**Dmel\CG14712, LD43047p in Drosophila melanogaster**

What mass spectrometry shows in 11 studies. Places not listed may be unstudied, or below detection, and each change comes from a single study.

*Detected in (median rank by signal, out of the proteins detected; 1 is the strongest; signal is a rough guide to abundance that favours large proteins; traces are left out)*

testis; rank 1600 of 5700 (1 study)
prepupa; rank 1900 of 6900 (1 study)
embryo; rank 1100 of 1600 (1 study)
S2R+ cells; rank 2500 of 4200 (1 study)
head; rank 3200 of 6200 (2 studies, 2600 to 3800)
larva; rank 2900 of 5000 (1 study)

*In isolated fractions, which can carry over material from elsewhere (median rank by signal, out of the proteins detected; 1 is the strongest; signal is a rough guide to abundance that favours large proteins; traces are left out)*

L2-4 cells, chromatin; rank 140 of 3400 (1 study)
embryo, nuclear matrix; rank 92 of 1300 (1 study)
embryo, nucleus; rank 470 of 3600 (1 study)
L2-4 cells, final pellet; rank 580 of 3300 (1 study)
Kc167 cells, nucleus; rank 840 of 3600 (1 study)

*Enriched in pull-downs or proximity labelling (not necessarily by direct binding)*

DNA pull-downs of in vitro assembled chromatin from Drosophila melanogaster embryo extract incubated with adult head nuclear extract | meta-loop anchor L34_A39 DNA vs control DNA pull-down | 2.9x (n=3)